Title: 5564392 (CDGSH iron-sulfur domain-containing protein 2 homologue) in Aedes aegypti

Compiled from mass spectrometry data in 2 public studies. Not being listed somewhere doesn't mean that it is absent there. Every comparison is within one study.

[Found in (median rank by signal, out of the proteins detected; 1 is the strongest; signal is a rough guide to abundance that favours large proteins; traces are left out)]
  embryo (Aedes aegypti with Wolbachia pipientis)  no. 320 of 1000 (1 study)
  testis (Aedes aegypti with Wolbachia pipientis)  no. 750 of 2400 (1 study)
  midgut  no. 890 of 2900 (1 study)